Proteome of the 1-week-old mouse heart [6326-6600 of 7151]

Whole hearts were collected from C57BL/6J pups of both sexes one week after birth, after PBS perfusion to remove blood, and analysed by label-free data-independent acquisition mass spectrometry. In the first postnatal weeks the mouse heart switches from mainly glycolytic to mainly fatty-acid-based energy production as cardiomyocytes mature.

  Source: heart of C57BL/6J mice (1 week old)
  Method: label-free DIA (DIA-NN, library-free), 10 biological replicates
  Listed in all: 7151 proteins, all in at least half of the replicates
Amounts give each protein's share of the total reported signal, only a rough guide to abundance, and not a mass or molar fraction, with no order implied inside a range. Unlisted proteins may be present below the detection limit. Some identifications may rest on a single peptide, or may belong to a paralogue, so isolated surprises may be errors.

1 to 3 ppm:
gene	accession	name
Aar2	Q9D2V5	Protein AAR2 homolog
Aatf	Q9JKX4	Protein AATF
Acvr1	P37172	Activin receptor type-1
Afap1l2	Q5DTU0	Actin filament-associated protein 1-like 2
Aff4	Q9ESC8	AF4/FMR2 family member 4
Afmid	Q8K4H1	Kynurenine formamidase
Aftph	Q80WT5	Aftiphilin
Akt3	Q9WUA6	RAC-gamma serine/threonine-protein kinase
Alg1	Q921Q3	Chitobiosyldiphosphodolichol beta-mannosyltransferase
Alpk2	Q91ZB0	Alpha-protein kinase 2
Alpl	P09242	Alkaline phosphatase, tissue-nonspecific isozyme
Als2	Q920R0	Alsin
Ano8	Q6PB70	Anoctamin-8
Ap4e1	Q80V94	AP-4 complex subunit epsilon-1
Ap4s1	Q9WVL1	AP-4 complex subunit sigma-1
Aph1a	Q8BVF7	Gamma-secretase subunit APH-1A
Arfrp1	Q8BXL7	ADP-ribosylation factor-related protein 1
Arhgef25	Q9CWR0	Rho guanine nucleotide exchange factor 25
Arid4a	F8VPQ2	AT-rich interactive domain-containing protein 4A
Armcx2	Q6A058	Armadillo repeat-containing X-linked protein 2
Arrb2	Q91YI4	Beta-arrestin-2
Atp11b	Q6DFW5	Phospholipid-transporting ATPase IF
Atp6ap2	Q9CYN9	Renin receptor
AU041133	A0A0J9YVH3	Expressed sequence AU041133
Axl	Q00993	Tyrosine-protein kinase receptor UFO
Bcl10	Q9Z0H7	B-cell lymphoma/leukemia 10
Bcl9l	Q67FY2	B-cell CLL/lymphoma 9-like protein
Bloc1s5	Q8R015	Biogenesis of lysosome-related organelles complex 1 subunit 5
Bmpr1a	P36895	Bone morphogenetic protein receptor type-1A
Bnip3	O55003	BCL2/adenovirus E1B 19 kDa protein-interacting protein 3
Borcs6	Q9D6W8	BLOC-1-related complex subunit 6
Brap	Q99MP8	BRCA1-associated protein
Brd7	O88665	Bromodomain-containing protein 7
Btbd1	P58544	BTB/POZ domain-containing protein 1
Bud23	Q9CY21	18S rRNA (guanine-N(7))-methyltransferase
C1qb	P14106	Complement C1q subcomponent subunit B
C1qtnf9	Q4ZJN1	Complement C1q and tumor necrosis factor-related protein 9
C2cd2l	Q80X80	Phospholipid transfer protein C2CD2L
Cactin	Q9CS00	Splicing factor Cactin
Cbll1	Q9JIY2	E3 ubiquitin-protein ligase Hakai
Ccm2	Q8K2Y9	Cerebral cavernous malformations protein 2 homolog
Ccnd3	P30282	G1/S-specific cyclin-D3
Ccnt1	Q9QWV9	Cyclin-T1
Ccnyl1	D3YUJ3	Cyclin-Y-like protein 1
Cd276	Q8VE98	CD276 antigen
Cd82	P40237	CD82 antigen
Cd99l2	Q8BIF0	CD99 antigen-like protein 2
Cdc42ep2	Q8JZX9	Cdc42 effector protein 2
Cdc42se2	Q8BGH7	CDC42 small effector protein 2
Cdyl	Q9WTK2	Chromodomain Y-like protein
Cep131	Q62036	Centrosomal protein of 131 kDa
Chaf1b	Q9D0N7	Chromatin assembly factor 1 subunit B
Clec2d	Q91V08	C-type lectin domain family 2 member D
Clec6a	Q9JKF4	C-type lectin domain family 6 member A
Cln6	Q3U466	Ceroid-lipofuscinosis, neuronal 6
Clspn	Q80YR7	Claspin
Cmtm6	Q9CZ69	CKLF-like MARVEL transmembrane domain-containing protein 6
Cnot4	Q8BT14	CCR4-NOT transcription complex subunit 4
Cntn6	Q9JMB8	Contactin-6
Crbn	Q8C7D2	Protein cereblon
Crls1	Q80ZM8	Cardiolipin synthase (CMP-forming)
Cyb5r4	Q3TDX8	Cytochrome b5 reductase 4
Cyp39a1	Q9JKJ9	24-hydroxycholesterol 7-alpha-hydroxylase
Cyp4f14	Q9EP75	Leukotriene-B4 omega-hydroxylase 3
Daxx	O35613	Death domain-associated protein 6
Dck	P43346	Deoxycytidine kinase
Dcp1a	Q91YD3	mRNA-decapping enzyme 1A
Dennd6a	Q8BH65	Protein DENND6A
Dhx8	A2A4P0	ATP-dependent RNA helicase DHX8
Dkk3	Q9QUN9	Dickkopf-related protein 3
Dlgap5	Q8K4R9	Disks large-associated protein 5
Dnajc12	Q9R022	DnaJ homolog subfamily C member 12
Dnajc21	E9Q8D0	DnaJ homolog subfamily C member 21
Dph1	Q5NCQ5	2-(3-amino-3-carboxypropyl)histidine synthase subunit 1
Dph2	Q9CR25	2-(3-amino-3-carboxypropyl)histidine synthase subunit 2
Dpp7	Q9ET22	Dipeptidyl peptidase 2
Dtx3	Q80V91	Probable E3 ubiquitin-protein ligase DTX3
Dxo	O70348	Decapping and exoribonuclease protein
Elf1	Q60775	ETS-related transcription factor Elf-1
Elk3	P41971	ETS domain-containing protein Elk-3
Emc9	Q9DB76	ER membrane protein complex subunit 9
Ep300	B2RWS6	Histone acetyltransferase p300
Ercc4	Q9QZD4	DNA repair endonuclease XPF
Esf1	Q3V1V3	ESF1 homolog
Exd2	Q8VEG4	Exonuclease 3'-5' domain-containing protein 2
F12	Q80YC5	Coagulation factor XII
Fam169a	Q5XG69	Soluble lamin-associated protein of 75 kDa
Fam32a	Q9CR80	Protein FAM32A
Fam47e	D3YWC7	Family with sequence similarity 47, member E
Fcer1g	P20491	High affinity immunoglobulin epsilon receptor subunit gamma
Fhit	O89106	Bis(5'-adenosyl)-triphosphatase
Fkbp1b	Q9Z2I2	Peptidyl-prolyl cis-trans isomerase FKBP1B
Fsaf1	Q8CIL4	40S small subunit processome assembly factor 1
Gas1	Q01721	Growth arrest-specific protein 1
Gbp3	Q61107	Guanylate-binding protein 3
Gcat	O88986	2-amino-3-ketobutyrate coenzyme A ligase, mitochondrial
Gins3	Q9CY94	DNA replication complex GINS protein PSF3
Gins4	Q99LZ3	DNA replication complex GINS protein SLD5
Gm10033	A0A6I8MX06	Predicted gene 10033
Gmeb2	P58929	Glucocorticoid modulatory element-binding protein 2
Gpn1	Q8VCE2	GPN-loop GTPase 1
Gramd2b	Q6PEM6	GRAM domain-containing protein 2B
Gtpbp3	Q923K4	5-taurinomethyluridine-[tRNA] synthase subunit GTPB3, mitochondrial
Gtpbp6	Q3U6U5	Putative GTP-binding protein 6
Hmgn3	Q9DCB1	High mobility group nucleosome-binding domain-containing protein 3
Icam5	Q60625	Intercellular adhesion molecule 5
Icmt	Q9EQK7	Protein-S-isoprenylcysteine O-methyltransferase
Ighv1-15	A0A0A6YXA5	Immunoglobulin heavy variable 1-15
Igkv5-48	P01642	Immunoglobulin kappa variable 5-48
Igkv9-120	P01639	Immunoglobulin kappa chain variable 9-120
Igkv9-124	A0A075B5K2	Immunoglobulin kappa chain variable 9-124
Igsf3	Q6ZQA6	Immunoglobulin superfamily member 3
Inpp5k	Q8C5L6	Inositol polyphosphate 5-phosphatase K
Irak1	Q62406	Interleukin-1 receptor-associated kinase 1
Ireb2	Q811J3	Iron-responsive element-binding protein 2
Kat8	Q9D1P2	Histone acetyltransferase KAT8
Katnb1	Q8BG40	Katanin p80 WD40 repeat-containing subunit B1
Kctd10	Q922M3	BTB/POZ domain-containing adapter for CUL3-mediated RhoA degradation protein 3
Kdm6a	O70546	Lysine-specific demethylase 6A
Kirrel1	Q80W68	Kin of IRRE-like protein 1
Krr1	Q8BGA5	KRR1 small subunit processome component homolog
Leng8	Q8CBY3	Leukocyte receptor cluster member 8 homolog
Lifr	P42703	Leukemia inhibitory factor receptor
Limd2	Q8BGB5	LIM domain-containing protein 2
Lmbrd2	Q8C561	G-protein coupled receptor-associated protein LMBRD2
Lrrc7	Q80TE7	Leucine-rich repeat-containing protein 7
Lsm5	P62322	U6 snRNA-associated Sm-like protein LSm5
Maco1	Q7TQE6	Macoilin
Mak16	Q8BGS0	Protein MAK16 homolog
Man1a1	P45700	Mannosyl-oligosaccharide 1,2-alpha-mannosidase IA
Map4k2	Q61161	Mitogen-activated protein kinase kinase kinase kinase 2
Map4k3	Q99JP0	Mitogen-activated protein kinase kinase kinase kinase 3
Mau2	Q9D2X5	MAU2 chromatid cohesion factor homolog
Maz	P56671	Myc-associated zinc finger protein
Mcm3ap	Q9WUU9	Germinal-center associated nuclear protein
Med11	Q9D8C6	Mediator of RNA polymerase II transcription subunit 11
Med15	Q924H2	Mediator of RNA polymerase II transcription subunit 15
Med18	Q9CZ82	Mediator of RNA polymerase II transcription subunit 18
Med24	Q99K74	Mediator of RNA polymerase II transcription subunit 24
Mef2c	Q8CFN5	Myocyte-specific enhancer factor 2C
Megf6	Q80V70	Multiple epidermal growth factor-like domains protein 6
Men1	O88559	Menin
Mettl15	Q9DCL4	12S rRNA N(4)-cytidine methyltransferase METTL15
Mgp	P19788	Matrix Gla protein
Mpdz	Q8VBX6	Multiple PDZ domain protein
Mpv17l2	Q8VIK2	Mpv17-like protein 2
Mt2	P02798	Metallothionein-2
Mtmr14	Q8VEL2	Phosphatidylinositol-3,5-bisphosphate 3-phosphatase MTMR14
Mtx3	D3YTP3	Metaxin
Mvb12b	Q6KAU4	Multivesicular body subunit 12B
Narf	Q9CYQ7	Nuclear prelamin A recognition factor
Nfkbib	Q60778	NF-kappa-B inhibitor beta
Ngfr	Q9Z0W1	Tumor necrosis factor receptor superfamily member 16
Nkap	Q9D0F4	NF-kappa-B-activating protein
Nol10	Q5RJG1	Nucleolar protein 10
Nostrin	Q6WKZ7	Nostrin
Nsmce1	Q9D720	Non-structural maintenance of chromosomes element 1 homolog
Nsmce4a	G3XA30	Non-structural maintenance of chromosomes element 4
Nsrp1	Q5NCR9	Nuclear speckle splicing regulatory protein 1
Nudt10/Nudt11	P0C027	Diphosphoinositol polyphosphate phosphohydrolase 3-alpha
Olfml3	Q8BK62	Olfactomedin-like protein 3
Oxld1	Q9CR10	Oxidoreductase-like domain-containing protein 1
Pan3	Q640Q5	PAN2-PAN3 deadenylation complex subunit Pan3
Parp10	Q8CIE4	Protein mono-ADP-ribosyltransferase PARP10
Pcmtd2	Q8BHD8	Protein-L-isoaspartate O-methyltransferase domain-containing protein 2
Pcsk1n	Q9QXV0	ProSAAS
Pde4dip	Q80YT7	Myomegalin
Pde5a	Q8CG03	cGMP-specific 3',5'-cyclic phosphodiesterase
Pex6	Q99LC9	Peroxisomal ATPase PEX6
Phaf1	Q922R1	Phagosome assembly factor 1
Phf24	Q80TL4	PHD finger protein 24
Pi4kb	Q8BKC8	Phosphatidylinositol 4-kinase beta
Pick1	Q62083	PRKCA-binding protein
Pik3c2a	Q61194	Phosphatidylinositol 4-phosphate 3-kinase C2 domain-containing subunit alpha
Pik3cb	Q8BTI9	Phosphatidylinositol 4,5-bisphosphate 3-kinase catalytic subunit beta isoform
Pja2	Q80U04	E3 ubiquitin-protein ligase Praja-2
Pold4	Q9CWP8	DNA polymerase delta subunit 4
Polr2m	Q6P6I6	DNA-directed RNA polymerase II subunit GRINL1A
Polr3c	Q9D483	DNA-directed RNA polymerase III subunit RPC3
Pop4	Q9CR08	Ribonuclease P protein subunit p29
Ppil4	Q9CXG3	Peptidyl-prolyl cis-trans isomerase-like 4
Ppp1r37	Q8BKR5	Protein phosphatase 1 regulatory subunit 37
Prkdc	P97313	DNA-dependent protein kinase catalytic subunit
Proser1	Q5PRE5	Proline and serine-rich protein 1
Prpf40b	Q80W14	Pre-mRNA-processing factor 40 homolog B
Prr12	E9PYL2	Proline-rich protein 12
Prxl2c	Q9D1A0	Peroxiredoxin-like 2C
Pstpip1	P97814	Proline-serine-threonine phosphatase-interacting protein 1
Ptprj	Q64455	Receptor-type tyrosine-protein phosphatase eta
Q9CWB7	Q9CWB7	Glutaredoxin-like protein C5orf63 homolog
R3hcc1	Q8BSI6	R3H and coiled-coil domain-containing protein 1
Rab11a	P62492	Ras-related protein Rab-11A
Rab19	P35294	Ras-related protein Rab-19
Rab2b	P59279	Ras-related protein Rab-2B
Rbm12b2	Q66JV4	RNA-binding protein 12B-B
Rbmx2	Q8R0F5	RNA-binding motif protein, X-linked 2
Rcbtb2	Q99LJ7	RCC1 and BTB domain-containing protein 2
Recql	Q9Z129	ATP-dependent DNA helicase Q1
Rflnb	Q5SVD0	Refilin-B
Rgl2	Q61193	Ral guanine nucleotide dissociation stimulator-like 2
Rint1	Q8BZ36	RAD50-interacting protein 1
Rnf170	Q8CBG9	E3 ubiquitin-protein ligase RNF170
rp9	P97762	Retinitis pigmentosa 9 protein homolog
Rragd	Q7TT45	Ras-related GTP-binding protein D
Rtf2	Q99K95	Replication termination factor 2
Sall4	Q8BX22	Sal-like protein 4
Samd1	D3YXK1	Sterile alpha motif domain-containing protein 1
Sbf2	E9PXF8	Myotubularin-related protein 13
Scarf1	Q5ND28	Scavenger receptor class F member 1
Selenop	P70274	Selenoprotein P
Setdb1	O88974	Histone-lysine N-methyltransferase SETDB1
Sfxn2	Q925N2	Sideroflexin-2
Sgf29	Q9DA08	SAGA-associated factor 29
Sgpp1	Q9JI99	Sphingosine-1-phosphate phosphatase 1
Sh2d3c	Q9QZS8	SH2 domain-containing protein 3C
She	Q8BSD5	SH2 domain-containing adapter protein E
Sin3b	Q62141	Paired amphipathic helix protein Sin3b
Sirt1	Q923E4	NAD-dependent protein deacetylase sirtuin-1
Slc27a6	E9Q9W4	Long-chain fatty acid transport protein 6
Slc49a4	Q8BFQ6	Solute carrier family 49 member 4
Smarcad1	Q04692	SWI/SNF-related matrix-associated actin-dependent regulator of chromatin subfamily A containing DEAD/H box 1
Smarcal1	Q8BJL0	SWI/SNF-related matrix-associated actin-dependent regulator of chromatin subfamily A-like protein 1
Smg7	Q5RJH6	Nonsense-mediated mRNA decay factor SMG7
Smyd3	Q9CWR2	Histone-lysine N-methyltransferase SMYD3
Snx14	Q8BHY8	Sorting nexin-14
Snx16	Q8C080	Sorting nexin-16
Specc1l	Q2KN98	Cytospin-A
Sphk2	Q9JIA7	Sphingosine kinase 2
Ssbp3	Q9D032	Single-stranded DNA-binding protein 3
Stxbp2	Q64324	Syntaxin-binding protein 2
Suds3	Q8BR65	Sin3 histone deacetylase corepressor complex component SDS3
Supt7l	Q9CZV5	STAGA complex 65 subunit gamma
Taf5l	Q91WQ5	TAF5-like RNA polymerase II p300/CBP-associated factor-associated factor 65 kDa subunit 5L
Taf6l	Q8R2K4	TAF6-like RNA polymerase II p300/CBP-associated factor-associated factor 65 kDa subunit 6L
Tcf4	Q60722	Transcription factor 4
Tcirg1	Q9JHF5	V-type proton ATPase subunit a
Telo2	Q9DC40	Telomere length regulation protein TEL2 homolog
Thsd4	Q3UTY6	Thrombospondin type-1 domain-containing protein 4
Tie1	Q06806	Tyrosine-protein kinase receptor Tie-1
Tlk1	Q8C0V0	Serine/threonine-protein kinase tousled-like 1
Tmem198b	Q8CFU0	Transmembrane protein 198b
Tmem209	Q8BRG8	Transmembrane protein 209
Tmem260	Q8BMD6	Protein O-mannosyl-transferase TMEM260
Tpsb2	P21845	Tryptase beta-2
Tsc1	Q9EP53	Hamartin
Tspan7	Q62283	Tetraspanin-7
Ttc27	Q8CD92	Tetratricopeptide repeat protein 27
Ttc3	O88196	E3 ubiquitin-protein ligase TTC3
Ttc5	Q99LG4	Tetratricopeptide repeat protein 5
Ttk	P35761	Dual specificity protein kinase TTK
Ubash3b	Q8BGG7	Ubiquitin-associated and SH3 domain-containing protein B
Ube2s	Q921J4	Ubiquitin-conjugating enzyme E2 S
Ulk3	Q3U3Q1	Serine/threonine-protein kinase ULK3
Unk	Q8BL48	RING finger protein unkempt homolog
Usp30	Q3UN04	Ubiquitin carboxyl-terminal hydrolase 30
Usp38	Q8BW70	Ubiquitin carboxyl-terminal hydrolase 38
Usp40	Q8BWR4	Ubiquitin carboxyl-terminal hydrolase 40
Uvrag	Q8K245	UV radiation resistance-associated protein
Vasn	Q9CZT5	Vasorin
Wdcp	Q6NV72	WD repeat and coiled-coil-containing protein
Wdr20	Q3UWE6	WD repeat-containing protein 20
Wdr59	Q8C0M0	GATOR2 complex protein WDR59
Wdr76	A6PWY4	WD repeat-containing protein 76
Wdr81	Q5ND34	WD repeat-containing protein 81
Xxylt1	Q3U4G3	Xyloside xylosyltransferase 1
Zdhhc13	Q9CWU2	Palmitoyltransferase ZDHHC13
Zfp36l1	P23950	mRNA decay activator protein ZFP36L1
Zfp512b	B7ZCR6	Zinc finger protein 512B
Zfp869	Q9DC47	Zinc finger protein 869
Zfyve27	Q3TXX3	Protrudin
Zgpat	Q8VDM1	Zinc finger CCCH-type with G patch domain-containing protein
Zhx3	Q8C0Q2	Zinc fingers and homeoboxes protein 3
Zmynd11	Q8R5C8	Zinc finger MYND domain-containing protein 11
Znf24	Q91VN1	Zinc finger protein 24
Znf593	Q9DB42	Zinc finger protein 593